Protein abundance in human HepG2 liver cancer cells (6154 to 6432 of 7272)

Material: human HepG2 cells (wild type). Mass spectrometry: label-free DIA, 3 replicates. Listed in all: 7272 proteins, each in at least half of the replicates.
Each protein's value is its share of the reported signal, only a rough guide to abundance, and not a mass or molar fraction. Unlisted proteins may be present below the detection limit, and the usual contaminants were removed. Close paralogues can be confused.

| gene | protein id | protein name | share (ppm) | detected in |
| --- | --- | --- | --- | --- |
| PTPRU | Q92729 | Receptor-type tyrosine-protein phosphatase U | 2.8 | 3/3 |
| FBXO28 | Q9NVF7 | F-box only protein 28 | 2.8 | 3/3 |
| ZBTB7B | O15156 | Zinc finger and BTB domain-containing protein 7B | 2.8 | 3/3 |
| PLEKHA3 | Q9HB20 | Pleckstrin homology domain-containing family A member 3 | 2.8 | 3/3 |
| ZC4H2 | Q9NQZ6 | Zinc finger C4H2 domain-containing protein | 2.7 | 3/3 |
| TSEN15 | Q8WW01 | tRNA-splicing endonuclease subunit Sen15 | 2.7 | 3/3 |
| DAB2 | P98082 | Disabled homolog 2 | 2.7 | 3/3 |
| SH3PXD2B | A1X283 | SH3 and PX domain-containing protein 2B | 2.7 | 3/3 |
| EXOC6 | Q8TAG9 | Exocyst complex component 6 | 2.7 | 3/3 |
| MCM10 | Q7L590 | Protein MCM10 homolog | 2.7 | 3/3 |
| PALLD | Q8WX93 | Palladin | 2.7 | 3/3 |
| ABHD18 | Q0P651 | Protein ABHD18 | 2.7 | 2/3 |
| KIAA0930 | Q6ICG6 | Uncharacterized protein KIAA0930 | 2.7 | 3/3 |
| AADAT | Q8N5Z0 | Kynurenine/alpha-aminoadipate aminotransferase, mitochondrial | 2.7 | 3/3 |
| NAT1 | P18440 | Arylamine N-acetyltransferase 1 | 2.7 | 3/3 |
| ANKRD49 | Q8WVL7 | Ankyrin repeat domain-containing protein 49 | 2.7 | 3/3 |
| TNRC18 | O15417 | Trinucleotide repeat-containing gene 18 protein | 2.7 | 3/3 |
| BRCA1 | P38398 | Breast cancer type 1 susceptibility protein | 2.7 | 3/3 |
| ANKRD13A | Q8IZ07 | Ankyrin repeat domain-containing protein 13A | 2.7 | 3/3 |
| HDAC3 | O15379 | Histone deacetylase 3 | 2.7 | 3/3 |
| CLSTN3 | Q9BQT9 | Calsyntenin-3 | 2.7 | 3/3 |
| PTER | Q96BW5 | N-acetyltaurine hydrolase | 2.7 | 3/3 |
| APPL2 | Q8NEU8 | DCC-interacting protein 13-beta | 2.7 | 3/3 |
| RNF41 | Q9H4P4 | E3 ubiquitin-protein ligase NRDP1 | 2.7 | 3/3 |
| UBE3C | Q15386 | Ubiquitin-protein ligase E3C | 2.7 | 3/3 |
| GON7 | Q9BXV9 | EKC/KEOPS complex subunit GON7 | 2.7 | 3/3 |
| RPS6KA4 | O75676 | Ribosomal protein S6 kinase alpha-4 | 2.7 | 3/3 |
| SP1 | P08047 | Transcription factor Sp1 | 2.7 | 3/3 |
| ADAP1 | O75689 | Arf-GAP with dual PH domain-containing protein 1 | 2.7 | 3/3 |
| RABGAP1L | A0A804HKD7 | Rab GTPase-activating protein 1-like | 2.7 | 3/3 |
| BCL7A | Q4VC05 | B-cell CLL/lymphoma 7 protein family member A | 2.7 | 3/3 |
| ZNF627 | Q7L945 | Zinc finger protein 627 | 2.6 | 3/3 |
| BIN3 | Q9NQY0 | Bridging integrator 3 | 2.6 | 3/3 |
| ARB2A | Q8WUF8 | Cotranscriptional regulator ARB2A | 2.6 | 3/3 |
| SLC38A5 | Q8WUX1 | Sodium-coupled neutral amino acid transporter 5 | 2.6 | 3/3 |
| ZBTB40 | Q9NUA8 | Zinc finger and BTB domain-containing protein 40 | 2.6 | 3/3 |
| FBXO42 | Q6P3S6 | F-box only protein 42 | 2.6 | 3/3 |
| TNIP2 | Q8NFZ5 | TNFAIP3-interacting protein 2 | 2.6 | 3/3 |
| SEMA7A | O75326 | Semaphorin-7A | 2.6 | 3/3 |
| FCSK | Q8N0W3 | L-fucose kinase | 2.6 | 2/3 |
| PIP5K1A | Q99755 | Phosphatidylinositol 4-phosphate 5-kinase type-1 alpha | 2.6 | 3/3 |
| ANAPC4 | Q9UJX5 | Anaphase-promoting complex subunit 4 | 2.6 | 3/3 |
| KAT14 | Q9H8E8 | Cysteine-rich protein 2-binding protein | 2.6 | 2/3 |
| KCNAB2 | Q13303 | Voltage-gated potassium channel subunit beta-2 | 2.6 | 3/3 |
| DNAJB2 | P25686 | DnaJ homolog subfamily B member 2 | 2.6 | 3/3 |
| BBC3 | Q9BXH1 | Bcl-2-binding component 3, isoforms 1/2 | 2.6 | 3/3 |
| PLCB1 | Q9NQ66 | 1-phosphatidylinositol 4,5-bisphosphate phosphodiesterase beta-1 | 2.6 | 3/3 |
| TTK | P33981 | Dual specificity protein kinase TTK | 2.6 | 3/3 |
| ZNF275 | Q9NSD4 | Zinc finger protein 275 | 2.6 | 2/3 |
| FRRS1 | Q6ZNA5 | Ferric-chelate reductase 1 | 2.6 | 3/3 |
| NPNT | Q6UXI9 | Nephronectin | 2.6 | 3/3 |
| PDP2 | Q9P2J9 | [Pyruvate dehydrogenase [acetyl-transferring]]-phosphatase 2, mitochondrial | 2.6 | 3/3 |
| SLC39A6 | Q13433 | Zinc transporter ZIP6 | 2.6 | 3/3 |
| PEX1 | O43933 | Peroxisomal ATPase PEX1 | 2.6 | 3/3 |
| FAM3A | P98173 | Protein FAM3A | 2.6 | 3/3 |
| SNUPN | O95149 | Snurportin-1 | 2.6 | 3/3 |
| XRN1 | Q8IZH2 | 5'-3' exoribonuclease 1 | 2.6 | 3/3 |
| FRA10AC1 | Q70Z53 | Protein FRA10AC1 | 2.6 | 3/3 |
| POSTN | Q15063 | Periostin | 2.5 | 3/3 |
| FANCD2 | Q9BXW9 | Fanconi anemia group D2 protein | 2.5 | 3/3 |
| SLX4 | Q8IY92 | Structure-specific endonuclease subunit SLX4 | 2.5 | 3/3 |
| HAUS3 | Q68CZ6 | HAUS augmin-like complex subunit 3 | 2.5 | 3/3 |
| SYNE2 | Q8WXH0 | Nesprin-2 | 2.5 | 3/3 |
| ZNF146 | Q15072 | Zinc finger protein OZF | 2.5 | 3/3 |
| S100A10 | P60903 | Protein S100-A10 | 2.5 | 3/3 |
| GPAT4 | Q86UL3 | Glycerol-3-phosphate acyltransferase 4 | 2.5 | 3/3 |
| THAP4 | Q8WY91 | Peroxynitrite isomerase THAP4 | 2.5 | 3/3 |
| MEN1 | O00255 | Menin | 2.5 | 3/3 |
| DHX34 | Q14147 | Probable ATP-dependent RNA helicase DHX34 | 2.5 | 3/3 |
| CHM | P24386 | Rab proteins geranylgeranyltransferase component A 1 | 2.5 | 3/3 |
| ZHX1-C8orf76/C8orf76 | Q96EF9 | Zinc fingers and homeoboxes protein 1, isoform 2 | 2.5 | 2/3 |
| WDFY2 | Q96P53 | WD repeat and FYVE domain-containing protein 2 | 2.5 | 3/3 |
| OR8J3/OR8J1 | Q8NGG0 | Olfactory receptor 8J3 | 2.5 | 2/3 |
| RUSF1 | Q96GQ5 | RUS family member 1 | 2.5 | 3/3 |
| AGAP3 | Q96P47 | Arf-GAP with GTPase, ANK repeat and PH domain-containing protein 3 | 2.5 | 3/3 |
| UBA7 | P41226 | Ubiquitin-like modifier-activating enzyme 7 | 2.5 | 3/3 |
| FASTKD3 | Q14CZ7 | FAST kinase domain-containing protein 3, mitochondrial | 2.5 | 3/3 |
| GNG4 | P50150 | Guanine nucleotide-binding protein G(I)/G(S)/G(O) subunit gamma-4 | 2.5 | 3/3 |
| PPP1R18 | Q6NYC8 | Phostensin | 2.5 | 3/3 |
| CEP350 | Q5VT06 | Centrosome-associated protein 350 | 2.5 | 3/3 |
| RBM47 | A0AV96 | RNA-binding protein 47 | 2.5 | 3/3 |
| VEZF1 | Q14119 | Vascular endothelial zinc finger 1 | 2.5 | 3/3 |
| MALSU1 | Q96EH3 | Mitochondrial assembly of ribosomal large subunit protein 1 | 2.4 | 3/3 |
| MYRF | Q9Y2G1 | Myelin regulatory factor | 2.4 | 2/3 |
| CYP4F11 | Q9HBI6 | Cytochrome P450 4F11 | 2.4 | 3/3 |
| ABCA1 | O95477 | Phospholipid-transporting ATPase ABCA1 | 2.4 | 3/3 |
| ATP11A | P98196 | Phospholipid-transporting ATPase IH | 2.4 | 3/3 |
| GFOD2 | Q3B7J2 | Glucose-fructose oxidoreductase domain-containing protein 2 | 2.4 | 3/3 |
| MAD2L2 | Q9UI95 | Mitotic spindle assembly checkpoint protein MAD2B | 2.4 | 3/3 |
| N4BP1 | O75113 | NEDD4-binding protein 1 | 2.4 | 3/3 |
| NPRL3 | Q12980 | GATOR1 complex protein NPRL3 | 2.4 | 3/3 |
| MRPL36 | Q9P0J6 | Large ribosomal subunit protein bL36m | 2.4 | 3/3 |
| MIEF1 | Q9NQG6 | Mitochondrial dynamics protein MIEF1 | 2.4 | 3/3 |
| MET | P08581 | Hepatocyte growth factor receptor | 2.4 | 3/3 |
| ZNF563 | Q8TA94 | Zinc finger protein 563 | 2.4 | 3/3 |
| SIAH2 | O43255 | E3 ubiquitin-protein ligase SIAH2 | 2.4 | 3/3 |
| TRIM37 | O94972 | E3 ubiquitin-protein ligase TRIM37 | 2.4 | 3/3 |
| CKAP2L | Q8IYA6 | Cytoskeleton-associated protein 2-like | 2.4 | 3/3 |
| RFX1 | P22670 | MHC class II regulatory factor RFX1 | 2.4 | 3/3 |
| HMGN3 | Q15651 | High mobility group nucleosome-binding domain-containing protein 3 | 2.4 | 3/3 |
| ZFAND2B | Q8WV99 | AN1-type zinc finger protein 2B | 2.4 | 3/3 |
| LRG1 | P02750 | Leucine-rich alpha-2-glycoprotein | 2.4 | 3/3 |
| CKMT1A | P12532 | Creatine kinase U-type, mitochondrial | 2.4 | 3/3 |
| MED25 | Q71SY5 | Mediator of RNA polymerase II transcription subunit 25 | 2.4 | 3/3 |
| TANGO2 | Q6ICL3 | Transport and Golgi organization protein 2 homolog | 2.4 | 3/3 |
| SHOC2 | Q9UQ13 | Leucine-rich repeat protein SHOC-2 | 2.4 | 3/3 |
| ANKRD52 | Q8NB46 | Serine/threonine-protein phosphatase 6 regulatory ankyrin repeat subunit C | 2.4 | 3/3 |
| FBH1 | Q8NFZ0 | F-box DNA helicase 1 | 2.4 | 2/3 |
| MLKL | Q8NB16 | Mixed lineage kinase domain-like protein | 2.4 | 3/3 |
| LIN52 | Q52LA3 | Protein lin-52 homolog | 2.4 | 3/3 |
| TBCK | Q8TEA7 | TBC domain-containing protein kinase-like protein | 2.4 | 3/3 |
| FAM204A | Q9H8W3 | Protein FAM204A | 2.4 | 3/3 |
| ALKBH1 | Q13686 | Nucleic acid dioxygenase ALKBH1 | 2.4 | 3/3 |
| ARPIN | Q7Z6K5 | Arpin | 2.4 | 3/3 |
| PRKRIP1 | Q9H875 | PRKR-interacting protein 1 | 2.4 | 3/3 |
| CDCA3 | Q99618 | Cell division cycle-associated protein 3 | 2.4 | 3/3 |
| GZF1 | Q9H116 | GDNF-inducible zinc finger protein 1 | 2.4 | 3/3 |
| KCTD3 | Q9Y597 | BTB/POZ domain-containing protein KCTD3 | 2.3 | 3/3 |
| PIGG | Q5H8A4 | GPI ethanolamine phosphate transferase 2, catalytic subunit | 2.3 | 3/3 |
| ERGIC3 | Q9Y282 | Endoplasmic reticulum-Golgi intermediate compartment protein 3 | 2.3 | 3/3 |
| PHYHD1 | Q5SRE7 | Phytanoyl-CoA dioxygenase domain-containing protein 1 | 2.3 | 3/3 |
| TRMT61B | Q9BVS5 | tRNA (adenine(58)-N(1))-methyltransferase, mitochondrial | 2.3 | 3/3 |
| TOPORS | Q9NS56 | E3 ubiquitin-protein ligase Topors | 2.3 | 3/3 |
| TMX4 | Q9H1E5 | Thioredoxin-related transmembrane protein 4 | 2.3 | 3/3 |
| ZNF445 | P59923 | Zinc finger protein 445 | 2.3 | 3/3 |
| MAFF | Q9ULX9 | Transcription factor MafF | 2.3 | 3/3 |
| ABCB8 | Q9NUT2 | Mitochondrial potassium channel ATP-binding subunit | 2.3 | 3/3 |
| ACOT11 | Q8WXI4 | Acyl-coenzyme A thioesterase 11 | 2.3 | 3/3 |
| IL1RAP | Q9NPH3 | Interleukin-1 receptor accessory protein | 2.3 | 3/3 |
| DHRSX | Q8N5I4 | Polyprenol dehydrogenase | 2.3 | 2/3 |
| GNPDA2 | Q8TDQ7 | Glucosamine-6-phosphate deaminase 2 | 2.3 | 2/3 |
| TM9SF2 | Q99805 | Transmembrane 9 superfamily member 2 | 2.3 | 3/3 |
| ALKBH3 | Q96Q83 | Alpha-ketoglutarate-dependent dioxygenase alkB homolog 3 | 2.3 | 3/3 |
| GPRC5C | Q9NQ84 | G-protein coupled receptor family C group 5 member C | 2.3 | 3/3 |
| ARRDC1 | Q8N5I2 | Arrestin domain-containing protein 1 | 2.3 | 3/3 |
| FERRY3 | Q9NQ89 | Ferry endosomal RAB5 effector complex subunit 3 | 2.3 | 3/3 |
| BUB1 | O43683 | Mitotic checkpoint serine/threonine-protein kinase BUB1 | 2.3 | 3/3 |
| FAM168A | Q92567 | Protein FAM168A | 2.3 | 3/3 |
| NME7 | Q9Y5B8 | Nucleoside diphosphate kinase homolog 7 | 2.3 | 3/3 |
| LPGAT1 | Q92604 | Acyl-CoA:lysophosphatidylglycerol acyltransferase 1 | 2.3 | 3/3 |
| STXBP5 | Q5T5C0 | Syntaxin-binding protein 5 | 2.3 | 3/3 |
| PRR15 | Q8IV56 | Proline-rich protein 15 | 2.3 | 3/3 |
| MTMR10 | Q9NXD2 | Myotubularin-related protein 10 | 2.3 | 3/3 |
| TCTN3 | Q6NUS6 | Tectonic-3 | 2.3 | 3/3 |
| FAM241B | Q96D05 | Protein FAM241B | 2.3 | 3/3 |
| PAPOLG | Q9BWT3 | Poly(A) polymerase gamma | 2.3 | 3/3 |
| LIX1L | Q8IVB5 | LIX1-like protein | 2.3 | 3/3 |
| SUPT20H | Q8NEM7 | Transcription factor SPT20 homolog | 2.3 | 3/3 |
| GNAI1 | P63096 | Guanine nucleotide-binding protein G(i) subunit alpha-1 | 2.3 | 3/3 |
| SCRIB | C0HLS1 | SCRIB overlapping open reading frame protein | 2.3 | 3/3 |
| ZNF672 | Q499Z4 | Zinc finger protein 672 | 2.3 | 3/3 |
| RP9 | Q8TA86 | Retinitis pigmentosa 9 protein | 2.3 | 3/3 |
| TSKU | Q8WUA8 | Tsukushi | 2.3 | 2/3 |
| MTMR4 | Q9NYA4 | Phosphatidylinositol-3,5-bisphosphate 3-phosphatase MTMR4 | 2.2 | 3/3 |
| PANK3 | Q9H999 | Pantothenate kinase 3 | 2.2 | 3/3 |
| DPY19L3 | Q6ZPD9 | Protein C-mannosyl-transferase DPY19L3 | 2.2 | 3/3 |
| RNF187 | Q5TA31 | E3 ubiquitin-protein ligase RNF187 | 2.2 | 3/3 |
| MSL3 | Q8N5Y2 | MSL complex subunit 3 | 2.2 | 3/3 |
| NEURL4 | Q96JN8 | Neuralized-like protein 4 | 2.2 | 3/3 |
| CRACD | Q6ZU35 | Capping protein-inhibiting regulator of actin dynamics | 2.2 | 3/3 |
| CHUK | O15111 | Inhibitor of nuclear factor kappa-B kinase subunit alpha | 2.2 | 3/3 |
| ARNT | P27540 | Aryl hydrocarbon receptor nuclear translocator | 2.2 | 3/3 |
| ARHGAP23 | Q9P227 | Rho GTPase-activating protein 23 | 2.2 | 2/3 |
| IMPACT | Q9P2X3 | Protein IMPACT | 2.2 | 3/3 |
| SPG11 | Q96JI7 | Spatacsin | 2.2 | 3/3 |
| ELMOD2 | Q8IZ81 | ELMO domain-containing protein 2 | 2.2 | 3/3 |
| SREBF2 | Q12772 | Sterol regulatory element-binding protein 2 | 2.2 | 3/3 |
| USP42 | Q9H9J4 | Ubiquitin carboxyl-terminal hydrolase 42 | 2.2 | 3/3 |
| SOS1 | Q07889 | Son of sevenless homolog 1 | 2.2 | 3/3 |
| UBE3D | Q7Z6J8 | E3 ubiquitin-protein ligase E3D | 2.2 | 3/3 |
| IGDCC3 | Q8IVU1 | Immunoglobulin superfamily DCC subclass member 3 | 2.2 | 3/3 |
| SCRN2 | Q96FV2 | Secernin-2 | 2.2 | 3/3 |
| ATAT1 | Q5SQI0 | Alpha-tubulin N-acetyltransferase 1 | 2.2 | 3/3 |
| OSBPL10 | Q9BXB5 | Oxysterol-binding protein-related protein 10 | 2.2 | 3/3 |
| RBMX2 | Q9Y388 | RNA-binding motif protein, X-linked 2 | 2.2 | 3/3 |
| FGFRL1 | Q8N441 | Fibroblast growth factor receptor-like 1 | 2.2 | 3/3 |
| RAD54L2 | Q9Y4B4 | Helicase ARIP4 | 2.2 | 3/3 |
| A0A494C100 | A0A494C100 | Cardiolipin synthase (CMP-forming) | 2.1 | 3/3 |
| MED8 | Q96G25 | Mediator of RNA polymerase II transcription subunit 8 | 2.1 | 3/3 |
| ATP6V0A2 | Q9Y487 | V-type proton ATPase 116 kDa subunit a 2 | 2.1 | 3/3 |
| ZDHHC17 | Q8IUH5 | Palmitoyltransferase ZDHHC17 | 2.1 | 3/3 |
| ENPP7 | Q6UWV6 | Ectonucleotide pyrophosphatase/phosphodiesterase family member 7 | 2.1 | 3/3 |
| PARP9 | Q8IXQ6 | Protein mono-ADP-ribosyltransferase PARP9 | 2.1 | 3/3 |
| GPT | P24298 | Alanine aminotransferase 1 | 2.1 | 3/3 |
| GFOD1 | Q9NXC2 | Glucose-fructose oxidoreductase domain-containing protein 1 | 2.1 | 3/3 |
| HPS4 | Q9NQG7 | BLOC-3 complex member HPS4 | 2.1 | 3/3 |
| IBTK | Q9P2D0 | Inhibitor of Bruton tyrosine kinase | 2.1 | 3/3 |
| KIFC3 | Q9BVG8 | Kinesin-like protein KIFC3 | 2.1 | 3/3 |
| GLTP | Q9NZD2 | Glycolipid transfer protein | 2.1 | 3/3 |
| FHL2 | Q14192 | Four and a half LIM domains protein 2 | 2.1 | 3/3 |
| GSTCD | Q8NEC7 | Glutathione S-transferase C-terminal domain-containing protein | 2.1 | 3/3 |
| ERCC5 | P28715 | DNA excision repair protein ERCC-5 | 2.1 | 3/3 |
| TBC1D10B | Q4KMP7 | TBC1 domain family member 10B | 2.1 | 3/3 |
| OSTM1 | Q86WC4 | Osteopetrosis-associated transmembrane protein 1 | 2.1 | 3/3 |
| CDYL | Q9Y232 | Chromodomain Y-like protein | 2.1 | 3/3 |
| ZNF319 | Q9P2F9 | Zinc finger protein 319 | 2.1 | 3/3 |
| DDX49 | Q9Y6V7 | Probable ATP-dependent RNA helicase DDX49 | 2.1 | 3/3 |
| SYNE1 | Q8NF91 | Nesprin-1 | 2.1 | 3/3 |
| PEX6 | Q13608 | Peroxisomal ATPase PEX6 | 2.1 | 3/3 |
| IKBKB | O14920 | Inhibitor of nuclear factor kappa-B kinase subunit beta | 2.1 | 3/3 |
| ZFP64 | Q9NTW7 | Zinc finger protein 64 | 2.1 | 3/3 |
| EML3 | Q32P44 | Echinoderm microtubule-associated protein-like 3 | 2.1 | 3/3 |
| MTMR1 | Q13613 | Phosphatidylinositol-3-phosphate phosphatase MTMR1 | 2.1 | 3/3 |
| SECISBP2 | Q96T21 | Selenocysteine insertion sequence-binding protein 2 | 2.1 | 3/3 |
| MIS18BP1 | Q6P0N0 | Mis18-binding protein 1 | 2.1 | 3/3 |
| FUT11 | Q495W5 | GDP-fucose protein O-fucosyltransferase 4 | 2.1 | 3/3 |
| KDM1B | Q8NB78 | Lysine-specific histone demethylase 2 | 2.1 | 3/3 |
| TUBGCP6 | Q96RT7 | Gamma-tubulin complex component 6 | 2.1 | 3/3 |
| NUS1 | Q96E22 | Dehydrodolichyl diphosphate synthase complex subunit NUS1 | 2.1 | 3/3 |
| ENTPD2 | Q9Y5L3 | Ectonucleoside triphosphate diphosphohydrolase 2 | 2.1 | 3/3 |
| TNRC6C | Q9HCJ0 | Trinucleotide repeat-containing gene 6C protein | 2.1 | 3/3 |
| ALKBH8 | Q96BT7 | tRNA (carboxymethyluridine(34)-5-O)-methyltransferase ALKBH8 | 2.1 | 2/3 |
| IP6K1 | Q92551 | Inositol hexakisphosphate kinase 1 | 2.1 | 3/3 |
| SIKE1 | Q9BRV8 | Suppressor of IKBKE 1 | 2 | 3/3 |
| DIPK1A | Q5T7M9 | Divergent protein kinase domain 1A | 2 | 2/3 |
| PCGF6 | Q9BYE7 | Polycomb group RING finger protein 6 | 2 | 3/3 |
| VWCE | Q96DN2 | von Willebrand factor C and EGF domain-containing protein | 2 | 3/3 |
| BHMT2 | Q9H2M3 | S-methylmethionine--homocysteine S-methyltransferase BHMT2 | 2 | 3/3 |
| MYADM | Q96S97 | Myeloid-associated differentiation marker | 2 | 2/3 |
| CLIC3 | O95833 | Chloride intracellular channel protein 3 | 2 | 3/3 |
| SYNE4 | Q8N205 | Nesprin-4 | 2 | 3/3 |
| CENPU | Q71F23 | Centromere protein U | 2 | 3/3 |
| RUFY3 | Q7L099 | Protein RUFY3 | 2 | 3/3 |
| SNTA1 | Q13424 | Alpha-1-syntrophin | 2 | 3/3 |
| GYG2 | O15488 | Glycogenin-2 | 2 | 3/3 |
| CD40 | P25942 | Tumor necrosis factor receptor superfamily member 5 | 2 | 3/3 |
| ZFP30/ZFP82/ZNF461 | Q9Y2G7 | Zinc finger protein 30 homolog | 2 | 3/3 |
| GHITM | Q9H3K2 | Growth hormone-inducible transmembrane protein | 2 | 3/3 |
| CSNK1E | P49674 | Casein kinase I isoform epsilon | 2 | 3/3 |
| MDM2 | Q00987 | E3 ubiquitin-protein ligase Mdm2 | 2 | 3/3 |
| TYW5 | A2RUC4 | tRNA wybutosine-synthesizing protein 5 | 2 | 3/3 |
| SLC22A31 | A6NKX4 | Putative solute carrier family 22 member 31 | 2 | 2/3 |
| POMK | Q9H5K3 | Protein O-mannose kinase | 2 | 3/3 |
| DLG3 | Q92796 | Disks large homolog 3 | 2 | 3/3 |
| RC3H1 | Q5TC82 | Roquin-1 | 2 | 3/3 |
| LGR5 | O75473 | Leucine-rich repeat-containing G-protein coupled receptor 5 | 2 | 3/3 |
| KDM5A | P29375 | Lysine-specific demethylase 5A | 2 | 3/3 |
| KMT2B | Q9UMN6 | Histone-lysine N-methyltransferase 2B | 2 | 3/3 |
| RNF166 | Q96A37 | E3 ubiquitin-protein ligase RNF166 | 2 | 3/3 |
| BLOC1S6 | Q9UL45 | Biogenesis of lysosome-related organelles complex 1 subunit 6 | 2 | 3/3 |
| GGT7 | Q9UJ14 | Glutathione hydrolase 7 | 2 | 3/3 |
| PTPRM | P28827 | Receptor-type tyrosine-protein phosphatase mu | 2 | 3/3 |
| MX1/MX2 | P20591 | Interferon-induced GTP-binding protein Mx1 | 2 | 3/3 |
| GTF2H3 | Q13889 | General transcription factor IIH subunit 3 | 2 | 3/3 |
| LRP5 | O75197 | Low-density lipoprotein receptor-related protein 5 | 2 | 3/3 |
| NAPB | Q9H115 | Beta-soluble NSF attachment protein | 2 | 3/3 |
| PYCARD | Q9ULZ3 | Apoptosis-associated speck-like protein containing a CARD | 2 | 3/3 |
| SEC61A1 | P61619 | Protein transport protein Sec61 subunit alpha isoform 1 | 2 | 3/3 |
| PWWP2A | Q96N64 | PWWP domain-containing protein 2A | 2 | 3/3 |
| CD99L2 | Q8TCZ2 | CD99 antigen-like protein 2 | 2 | 3/3 |
| PHACTR2 | J3KP75 | Phosphatase and actin regulator | 2 | 3/3 |
| PNPLA8 | Q9NP80 | Calcium-independent phospholipase A2-gamma | 2 | 2/3 |
| PCK1 | P35558 | Phosphoenolpyruvate carboxykinase, cytosolic [GTP] | 2 | 3/3 |
| LRCH1 | Q9Y2L9 | Leucine-rich repeat and calponin homology domain-containing protein 1 | 2 | 3/3 |
| LENG8 | Q96PV6 | Leukocyte receptor cluster member 8 | 2 | 3/3 |
| IMMP1L | Q96LU5 | Mitochondrial inner membrane protease subunit 1 | 2 | 3/3 |
| C1GALT1 | Q9NS00 | Glycoprotein-N-acetylgalactosamine 3-beta-galactosyltransferase 1 | 2 | 2/3 |
| ADAT2 | Q7Z6V5 | tRNA-specific adenosine deaminase 2 | 1.9 | 3/3 |
| TOP1MT | Q969P6 | DNA topoisomerase I, mitochondrial | 1.9 | 3/3 |
| ZNFX1 | Q9P2E3 | NFX1-type zinc finger-containing protein 1 | 1.9 | 3/3 |
| INTS10 | Q9NVR2 | Integrator complex subunit 10 | 1.9 | 3/3 |
| SH3BP2 | P78314 | SH3 domain-binding protein 2 | 1.9 | 3/3 |
| JRKL | Q9Y4A0 | Jerky protein homolog-like | 1.9 | 3/3 |
| TMUB2 | Q71RG4 | Transmembrane and ubiquitin-like domain-containing protein 2 | 1.9 | 3/3 |
| SETD6 | Q8TBK2 | N-lysine methyltransferase SETD6 | 1.9 | 2/3 |
| ZC3H3 | Q8IXZ2 | Zinc finger CCCH domain-containing protein 3 | 1.9 | 3/3 |
| ZCCHC7 | Q8N3Z6 | Zinc finger CCHC domain-containing protein 7 | 1.9 | 2/3 |
| PATJ | Q8NI35 | InaD-like protein | 1.9 | 3/3 |
| MAN2A2 | P49641 | Alpha-mannosidase 2x | 1.9 | 3/3 |
| MUS81 | Q96NY9 | Structure-specific endonuclease subunit MUS81 | 1.9 | 3/3 |
| SUMO3 | P55854 | Small ubiquitin-related modifier 3 | 1.9 | 2/3 |
| CDKN2C | P42773 | Cyclin-dependent kinase 4 inhibitor C | 1.9 | 2/3 |
| SNX18 | Q96RF0 | Sorting nexin-18 | 1.9 | 3/3 |
| ADARB1 | P78563 | Double-stranded RNA-specific editase 1 | 1.9 | 2/3 |
| MPLKIP | Q8TAP9 | M-phase-specific PLK1-interacting protein | 1.9 | 3/3 |
| CFAP36 | Q96G28 | Cilia- and flagella-associated protein 36 | 1.9 | 3/3 |
| MARCHF7 | Q9H992 | E3 ubiquitin-protein ligase MARCHF7 | 1.9 | 3/3 |
| PCSK1N | Q9UHG2 | ProSAAS | 1.9 | 3/3 |
| ATG2A | Q2TAZ0 | Autophagy-related protein 2 homolog A | 1.9 | 3/3 |